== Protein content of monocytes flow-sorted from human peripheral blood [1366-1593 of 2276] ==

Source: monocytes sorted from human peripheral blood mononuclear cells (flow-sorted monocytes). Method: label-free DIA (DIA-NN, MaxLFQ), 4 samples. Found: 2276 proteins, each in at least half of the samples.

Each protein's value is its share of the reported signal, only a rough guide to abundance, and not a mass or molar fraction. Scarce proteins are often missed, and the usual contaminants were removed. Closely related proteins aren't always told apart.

• ARHGAP17 – Rho GTPase-activating protein 17; 58 ppm
• CSNK2A2 – Casein kinase II subunit alpha'; 58 ppm
• CRYBG1 – Beta/gamma crystallin domain-containing protein 1; 58 ppm
• RAB8A – Ras-related protein Rab-8A; 57 ppm
• APOD – Apolipoprotein D; 57 ppm
• RNPS1 – RNA-binding protein with serine-rich domain 1; 57 ppm
• TIPRL – TIP41-like protein; 57 ppm
• SAE1 – SUMO-activating enzyme subunit 1; 57 ppm
• STIM1 – Stromal interaction molecule 1; 57 ppm
• TBCA – Tubulin-specific chaperone A; 57 ppm
• TXNDC12 – Thioredoxin domain-containing protein 12; 57 ppm
• BTK – Tyrosine-protein kinase BTK; 57 ppm
• CDC5L – Cell division cycle 5-like protein; 57 ppm
• TFG – Protein TFG; 57 ppm
• GMPS – GMP synthase [glutamine-hydrolyzing]; 57 ppm
• LYPLA2 – Acyl-protein thioesterase 2; 57 ppm
• CAPRIN1 – Caprin-1; 56 ppm
• SUCLG1 – Succinate--CoA ligase [ADP/GDP-forming] subunit alpha, mitochondrial; 56 ppm
• HUWE1 – E3 ubiquitin-protein ligase HUWE1; 56 ppm
• CWC15 – Spliceosome-associated protein CWC15 homolog; 56 ppm
• FNTA – Protein farnesyltransferase/geranylgeranyltransferase type-1 subunit alpha; 56 ppm
• UBXN1 – UBX domain-containing protein 1; 56 ppm
• WASHC2A/WASHC2C – WASH complex subunit 2A; 56 ppm
• CNOT1 – CCR4-NOT transcription complex subunit 1; 56 ppm
• NDUFB10 – NADH dehydrogenase [ubiquinone] 1 beta subcomplex subunit 10; 56 ppm
• POR – NADPH--cytochrome P450 reductase; 56 ppm
• AP1S2 – AP-1 complex subunit sigma-2; 56 ppm
• PCK2 – Phosphoenolpyruvate carboxykinase [GTP], mitochondrial; 55 ppm
• PSTPIP1 – Proline-serine-threonine phosphatase-interacting protein 1; 55 ppm
• SYPL1 – Synaptophysin-like protein 1; 55 ppm
• COPS4 – COP9 signalosome complex subunit 4; 55 ppm
• NDUFB11 – NADH dehydrogenase [ubiquinone] 1 beta subcomplex subunit 11, mitochondrial; 54 ppm
• GLG1 – Golgi apparatus protein 1; 54 ppm
• FXR1 – RNA-binding protein FXR1; 54 ppm
• OTULINL – Inactive ubiquitin thioesterase OTULINL; 54 ppm
• PPM1A – Protein phosphatase 1A; 54 ppm
• EML2 – Echinoderm microtubule-associated protein-like 2; 54 ppm
• NDUFS4 – NADH dehydrogenase [ubiquinone] iron-sulfur protein 4, mitochondrial; 54 ppm
• GIMAP8 – GTPase IMAP family member 8; 54 ppm
• UBAP2L – Ubiquitin-associated protein 2-like; 54 ppm
• NUDT3 – Diphosphoinositol polyphosphate phosphohydrolase 1; 53 ppm
• SPI1 – Transcription factor PU.1; 53 ppm
• ALOX5 – Polyunsaturated fatty acid 5-lipoxygenase; 53 ppm
• SRP68 – Signal recognition particle subunit SRP68; 53 ppm
• RIPOR2 – Rho family-interacting cell polarization regulator 2; 53 ppm
• LCK – Tyrosine-protein kinase Lck; 53 ppm
• METAP2 – Methionine aminopeptidase 2; 53 ppm
• PLEK – Pleckstrin; 53 ppm
• OXCT1 – Succinyl-CoA:3-ketoacid coenzyme A transferase 1, mitochondrial; 53 ppm
• TMEM30A – Cell cycle control protein 50A; 53 ppm
• TXNDC17 – Thioredoxin domain-containing protein 17; 52 ppm
• DNAJC7 – DnaJ homolog subfamily C member 7; 52 ppm
• NFKB1 – Nuclear factor NF-kappa-B p105 subunit; 52 ppm
• CHMP2A – Charged multivesicular body protein 2a; 52 ppm
• NT5C2 – Cytosolic purine 5'-nucleotidase; 52 ppm
• EMC2 – ER membrane protein complex subunit 2; 52 ppm
• MX2 – Interferon-induced GTP-binding protein Mx2; 52 ppm
• ACIN1 – Apoptotic chromatin condensation inducer in the nucleus; 52 ppm
• LILRB1 – Leukocyte immunoglobulin-like receptor subfamily B member 1; 52 ppm
• TCERG1 – Transcription elongation regulator 1; 52 ppm
• SNRNP40 – U5 small nuclear ribonucleoprotein 40 kDa protein; 52 ppm
• LPXN – Leupaxin; 52 ppm
• SMARCE1 – SWI/SNF-related matrix-associated actin-dependent regulator of chromatin subfamily E member 1; 52 ppm
• AFG3L2 – Mitochondrial inner membrane m-AAA protease component AFG3L2; 52 ppm
• NMI – N-myc-interactor; 52 ppm
• ATP6V1D – V-type proton ATPase subunit D; 52 ppm
• MAPK3 – Mitogen-activated protein kinase 3; 52 ppm
• STX12 – Syntaxin-12; 51 ppm
• RSU1 – Ras suppressor protein 1; 51 ppm
• RGS14 – Regulator of G-protein signaling 14; 51 ppm
• SNX17 – Sorting nexin-17; 51 ppm
• SNRPB/SNRPN – Small nuclear ribonucleoprotein-associated proteins B and B'; 51 ppm
• LANCL1 – Glutathione S-transferase LANCL1; 51 ppm
• NAA10 – N-alpha-acetyltransferase 10; 51 ppm
• GPS1 – COP9 signalosome complex subunit 1; 51 ppm
• RCC1 – Regulator of chromosome condensation; 51 ppm
• RRAS – Ras-related protein R-Ras; 51 ppm
• ADD1 – Alpha-adducin; 51 ppm
• SGTA – Small glutamine-rich tetratricopeptide repeat-containing protein alpha; 51 ppm
• LAMP2 – Lysosome-associated membrane glycoprotein 2; 51 ppm
• ZNF185 – Zinc finger protein 185; 51 ppm
• SACM1L – Phosphatidylinositol-3-phosphatase SAC1; 50 ppm
• ABI1 – Abl interactor 1; 50 ppm
• AKAP8 – A-kinase anchor protein 8; 50 ppm
• NBEAL2 – Neurobeachin-like protein 2; 50 ppm
• SNRPD2 – Small nuclear ribonucleoprotein Sm D2; 50 ppm
• POLR2C – DNA-directed RNA polymerase II subunit RPB3; 50 ppm
• SARS1 – Serine--tRNA ligase, cytoplasmic; 50 ppm
• S100P – Protein S100-P; 50 ppm
• TCIRG1 – V-type proton ATPase 116 kDa subunit a 3; 50 ppm
• HSPB1 – Heat shock protein beta-1; 50 ppm
• SAFB – Scaffold attachment factor B1; 50 ppm
• VRK1 – Serine/threonine-protein kinase VRK1; 49 ppm
• NMT1 – Glycylpeptide N-tetradecanoyltransferase 1; 49 ppm
• VPS4B – Vacuolar protein sorting-associated protein 4B; 49 ppm
• GART – Trifunctional purine biosynthetic protein adenosine-3; 49 ppm
• SMU1 – WD40 repeat-containing protein SMU1; 49 ppm
• SMARCB1 – SWI/SNF-related matrix-associated actin-dependent regulator of chromatin subfamily B member 1; 49 ppm
• DDAH2 – Putative hydrolase DDAH2; 49 ppm
• SLK – STE20-like serine/threonine-protein kinase; 49 ppm
• XRN2 – 5'-3' exoribonuclease 2; 49 ppm
• HECTD1 – E3 ubiquitin-protein ligase HECTD1; 49 ppm
• ACADS – Short-chain specific acyl-CoA dehydrogenase, mitochondrial; 49 ppm
• ZCCHC8 – Zinc finger CCHC domain-containing protein 8; 49 ppm
• KIF13B – Kinesin-like protein KIF13B; 49 ppm
• SORL1 – Sortilin-related receptor; 49 ppm
• TOMM70 – Mitochondrial import receptor subunit TOM70; 49 ppm
• RFC2 – Replication factor C subunit 2; 49 ppm
• PRRC2C – Protein PRRC2C; 49 ppm
• NAXE – NAD(P)H-hydrate epimerase; 49 ppm
• GRIPAP1 – GRIP1-associated protein 1; 49 ppm
• BRD3 – Bromodomain-containing protein 3; 48 ppm
• OSBPL8 – Oxysterol-binding protein-related protein 8; 48 ppm
• FN3KRP – Ketosamine-3-kinase; 48 ppm
• ACBD3 – Golgi resident protein GCP60; 48 ppm
• GBE1 – 1,4-alpha-glucan-branching enzyme; 48 ppm
• TMED7 – Transmembrane emp24 domain-containing protein 7; 48 ppm
• PLOD3 – Multifunctional procollagen lysine hydroxylase and glycosyltransferase LH3; 48 ppm
• FAM120A – Constitutive coactivator of PPAR-gamma-like protein 1; 47 ppm
• PDHA1 – Pyruvate dehydrogenase E1 component subunit alpha, somatic form, mitochondrial; 47 ppm
• COASY – Bifunctional coenzyme A synthase; 47 ppm
• STAT6 – Signal transducer and activator of transcription 6; 47 ppm
• LSM14A – Protein LSM14 homolog A; 47 ppm
• MPST – 3-mercaptopyruvate sulfurtransferase; 47 ppm
• AARS1 – Alanine--tRNA ligase, cytoplasmic; 47 ppm
• F11R – Junctional adhesion molecule A; 47 ppm
• MLKL – Mixed lineage kinase domain-like protein; 47 ppm
• IDH3B – Isocitrate dehydrogenase [NAD] subunit beta, mitochondrial; 47 ppm
• RO60 – RNA-binding protein RO60; 47 ppm
• NEK9 – Serine/threonine-protein kinase Nek9; 47 ppm
• IKZF1 – DNA-binding protein Ikaros; 47 ppm
• CPA4 – Carboxypeptidase A4; 47 ppm
• LSM6 – U6 snRNA-associated Sm-like protein LSm6; 47 ppm
• CERT1 – Ceramide transfer protein; 47 ppm
• TST – Thiosulfate sulfurtransferase; 46 ppm
• EIF3M – Eukaryotic translation initiation factor 3 subunit M; 46 ppm
• FKBP4 – Peptidyl-prolyl cis-trans isomerase FKBP4; 46 ppm
• DDI2 – Protein DDI1 homolog 2; 46 ppm
• UBLCP1 – Ubiquitin-like domain-containing CTD phosphatase 1; 46 ppm
• PRPF6 – Pre-mRNA-processing factor 6; 46 ppm
• SNX3 – Sorting nexin-3; 46 ppm
• LRPAP1 – Alpha-2-macroglobulin receptor-associated protein; 46 ppm
• DNPEP – Aspartyl aminopeptidase; 46 ppm
• PPM1B – Protein phosphatase 1B; 46 ppm
• ATP2B4 – Plasma membrane calcium-transporting ATPase 4; 46 ppm
• DHRS4 – Dehydrogenase/reductase SDR family member 4; 46 ppm
• FUBP3 – Far upstream element-binding protein 3; 46 ppm
• CRLF3 – Cytokine receptor-like factor 3; 46 ppm
• FAM107B – Protein FAM107B; 46 ppm
• PITPNB – Phosphatidylinositol transfer protein beta isoform; 46 ppm
• SRP54 – Signal recognition particle subunit SRP54; 46 ppm
• SUPT6H – Transcription elongation factor SPT6; 46 ppm
• UQCRB – Cytochrome b-c1 complex subunit 7; 46 ppm
• UFL1 – E3 UFM1-protein ligase 1; 45 ppm
• TXNRD2 – Thioredoxin reductase 2, mitochondrial; 45 ppm
• RAB4B – Ras-related protein Rab-4B; 45 ppm
• TAP1 – Antigen peptide transporter 1; 45 ppm
• NCK1 – SH2/SH3 adapter protein NCK1; 45 ppm
• BCAT2 – Branched-chain-amino-acid aminotransferase, mitochondrial; 45 ppm
• HIBADH – 3-hydroxyisobutyrate dehydrogenase, mitochondrial; 45 ppm
• GRK6 – G protein-coupled receptor kinase 6; 45 ppm
• GTF2I – General transcription factor II-I; 45 ppm
• CLNS1A – Methylosome subunit pICln; 45 ppm
• WASHC4 – WASH complex subunit 4; 44 ppm
• SMCHD1 – Structural maintenance of chromosomes flexible hinge domain-containing protein 1; 44 ppm
• SYNE3 – Nesprin-3; 44 ppm
• SNW1 – SNW domain-containing protein 1; 44 ppm
• PLCG2 – 1-phosphatidylinositol 4,5-bisphosphate phosphodiesterase gamma-2; 44 ppm
• BTF3 – Transcription factor BTF3; 44 ppm
• HPCAL1 – Hippocalcin-like protein 1; 44 ppm
• PRMT1 – Protein arginine N-methyltransferase 1; 44 ppm
• CIRBP – Cold-inducible RNA-binding protein; 44 ppm
• CDS2 – Phosphatidate cytidylyltransferase 2; 44 ppm
• DDT – D-dopachrome decarboxylase; 44 ppm
• ATAD3A – ATPase family AAA domain-containing protein 3A; 44 ppm
• MAN2B1 – Lysosomal alpha-mannosidase; 44 ppm
• IGF2R – Cation-independent mannose-6-phosphate receptor; 44 ppm
• EHBP1L1 – EH domain-binding protein 1-like protein 1; 43 ppm
• NIT1 – Deaminated glutathione amidase; 43 ppm
• LONP1 – Lon protease homolog, mitochondrial; 43 ppm
• ROCK1 – Rho-associated protein kinase 1; 43 ppm
• ATP5ME – ATP synthase F(0) complex subunit e, mitochondrial; 43 ppm
• GOT1 – Aspartate aminotransferase, cytoplasmic; 43 ppm
• IARS2 – Isoleucine--tRNA ligase, mitochondrial; 43 ppm
• NAPG – Gamma-soluble NSF attachment protein; 43 ppm
• OTUD4 – OTU domain-containing protein 4; 43 ppm
• FTH1 – Ferritin heavy chain; 43 ppm
• TRAFD1 – TRAF-type zinc finger domain-containing protein 1; 43 ppm
• GCLM – Glutamate--cysteine ligase regulatory subunit; 43 ppm
• IPO7 – Importin-7; 43 ppm
• DHRS1 – Dehydrogenase/reductase SDR family member 1; 43 ppm
• DNAJC10 – DnaJ homolog subfamily C member 10; 43 ppm
• LPCAT2 – Lysophosphatidylcholine acyltransferase 2; 43 ppm
• LARP1 – La-related protein 1; 43 ppm
• TAP2 – Antigen peptide transporter 2; 42 ppm
• ARHGAP9 – Rho GTPase-activating protein 9; 42 ppm
• POLDIP3 – Polymerase delta-interacting protein 3; 42 ppm
• HINT2 – Adenosine 5'-monophosphoramidase HINT2; 42 ppm
• PBDC1 – Protein PBDC1; 42 ppm
• DKC1 – H/ACA ribonucleoprotein complex subunit DKC1; 42 ppm
• ZC3HAV1 – Zinc finger CCCH-type antiviral protein 1; 42 ppm
• EML4 – Echinoderm microtubule-associated protein-like 4; 42 ppm
• EIF5B – Eukaryotic translation initiation factor 5B; 42 ppm
• HSPH1 – Heat shock protein 105 kDa; 42 ppm
• PPP1CC – Serine/threonine-protein phosphatase PP1-gamma catalytic subunit; 42 ppm
• MCM3 – DNA replication licensing factor MCM3; 42 ppm
• RIN3 – Ras and Rab interactor 3; 42 ppm
• SRM – Spermidine synthase; 42 ppm
• PANK4 – 4'-phosphopantetheine phosphatase; 42 ppm
• TMT1A – Thiol S-methyltransferase TMT1A; 42 ppm
• PTPN12 – Tyrosine-protein phosphatase non-receptor type 12; 42 ppm
• ACOT13 – Acyl-coenzyme A thioesterase 13; 42 ppm
• PSIP1 – PC4 and SFRS1-interacting protein; 42 ppm
• WDR5 – WD repeat-containing protein 5; 42 ppm
• NDUFS7 – NADH dehydrogenase [ubiquinone] iron-sulfur protein 7, mitochondrial; 42 ppm
• CYP27A1 – Sterol 26-hydroxylase, mitochondrial; 42 ppm
• PIK3R1 – Phosphatidylinositol 3-kinase regulatory subunit alpha; 42 ppm
• PRPF40A – Pre-mRNA-processing factor 40 homolog A; 42 ppm
• PTER – N-acetyltaurine hydrolase; 41 ppm
• ACSL4 – Long-chain-fatty-acid--CoA ligase 4; 41 ppm
• VPS36 – Vacuolar protein-sorting-associated protein 36; 41 ppm
• SUMF1 – Formylglycine-generating enzyme; 41 ppm
• NSUN2 – RNA cytosine C(5)-methyltransferase NSUN2; 41 ppm
• ENOPH1 – Enolase-phosphatase E1; 41 ppm
• MPEG1 – Macrophage-expressed gene 1 protein; 41 ppm
• PRKCB – Protein kinase C beta type; 41 ppm
• UGDH – UDP-glucose 6-dehydrogenase; 41 ppm
• HMGCL – Hydroxymethylglutaryl-CoA lyase, mitochondrial; 41 ppm